## Anti-HA pull-down of tagged LCCR4 versus uninduced control in nutrient-starved procyclic Trypanosoma brucei

LCCR4 is a trypanosome homologue of the conserved Ccr4 deadenylase. During nutritional stress it trims the 3' CCA tail from the bulk of cellular tRNAs, making them unusable for translation until the tRNA nucleotidyltransferase repairs them. Procyclic 29-13 cells carrying a tetracycline-inducible HA-tagged LCCR4 were either induced for four days or left uninduced, starved for two hours in PBS, and subjected to anti-HA immunoprecipitation. The two cultures were metabolically labelled with different isotopes, so the eluates could be mixed and compared directly.

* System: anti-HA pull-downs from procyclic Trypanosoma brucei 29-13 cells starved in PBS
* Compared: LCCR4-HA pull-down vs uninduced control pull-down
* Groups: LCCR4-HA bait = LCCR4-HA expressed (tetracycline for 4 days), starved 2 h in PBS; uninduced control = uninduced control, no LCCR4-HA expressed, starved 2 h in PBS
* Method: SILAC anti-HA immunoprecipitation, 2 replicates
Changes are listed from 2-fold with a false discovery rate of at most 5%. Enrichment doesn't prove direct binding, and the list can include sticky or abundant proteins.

Of 2217 proteins tested, 2 were enriched.

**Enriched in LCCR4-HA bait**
Tb927.4.2430,: 82x, q=2e-06; Tb927.11.13070,: 3.2x, q=0.006.

The tagged bait dominates the comparison, and one other protein, Tb927.11.13070, is also enriched, though modestly. The immunoprecipitates were washed with 1 M NaCl, which removes weak or transient partners, so the short list does not rule out other interactors. The bait was overexpressed from an inducible construct and was not at its native level.